**COX4-associated proteins in Tim8b-knockout versus wild-type HEK293 cells**

FLAG-tagged COX4, a core subunit of cytochrome c oxidase (Complex IV), was pulled down from HEK293 cells lacking Tim8b and from wild-type cells. Tim8b is a small TIM chaperone of the intermembrane space that is proposed to help assemble the COX2 module of Complex IV.

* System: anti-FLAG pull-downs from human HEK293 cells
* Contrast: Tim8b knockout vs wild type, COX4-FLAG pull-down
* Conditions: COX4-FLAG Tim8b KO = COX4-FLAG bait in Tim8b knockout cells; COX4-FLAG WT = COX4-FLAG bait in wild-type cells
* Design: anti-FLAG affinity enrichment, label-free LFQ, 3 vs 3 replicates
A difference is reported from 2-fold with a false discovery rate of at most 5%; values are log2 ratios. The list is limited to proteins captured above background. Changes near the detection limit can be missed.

Of 1029 proteins tested, 1 was higher and none lower in “COX4-FLAG Tim8b KO” than in “COX4-FLAG WT”.

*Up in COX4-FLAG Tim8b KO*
Mitochondrial dicarboxylate carrier (SLC25A10) [Q9UBX3]: +1.0, 3/3 agree.

Few proteins differ in their co-purification with COX4 between Tim8b-knockout and wild-type cells by the test used. The dicarboxylate carrier SLC25A10 is higher in the knockout.